# Rattus norvegicus Protein AF1q (Mllt11)

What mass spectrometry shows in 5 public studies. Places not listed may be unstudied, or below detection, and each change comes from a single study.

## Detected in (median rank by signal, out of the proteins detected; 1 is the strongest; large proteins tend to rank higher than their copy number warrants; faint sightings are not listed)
• nucleus accumbens — #2000 of 4600 (1 study)
• cortical neurons — #2200 of 4700 (1 study)
• hippocampus — #3300 of 5600 (3 studies, 3000 to 4400)
• medial prefrontal cortex — #3100 of 4500 (1 study)